Title: tkrA Glyoxylate/hydroxypyruvate reductase B in Citrobacter rodentium

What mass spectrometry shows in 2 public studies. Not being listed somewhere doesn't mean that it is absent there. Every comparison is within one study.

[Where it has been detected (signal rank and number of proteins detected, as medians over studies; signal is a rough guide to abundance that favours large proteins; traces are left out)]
- colon epithelium (Mus musculus with Citrobacter rodentium); rank 3900 of 6300 (1 study)

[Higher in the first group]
- wild-type C. rodentium-attached cells (6 dpi) vs uninfected [EpCAM+ colonic epithelial cells sorted from distal colon of C57BL/6 mice]: 14x (n=3)
- CRM12 C. rodentium-attached cells (6 dpi) vs uninfected [EpCAM+ colonic epithelial cells sorted from distal colon of C57BL/6 mice]: 4.2x (n=3)
- C. rodentium-attached vs non-attached cells, wild-type infection at 6 dpi [EpCAM+ colonic epithelial cells sorted from distal colon of C57BL/6 mice]: 12x (n=3)
- C. rodentium-attached vs non-attached cells, CRM12 infection at 6 dpi [EpCAM+ colonic epithelial cells sorted from distal colon of C57BL/6 mice]: 3.8x (n=3)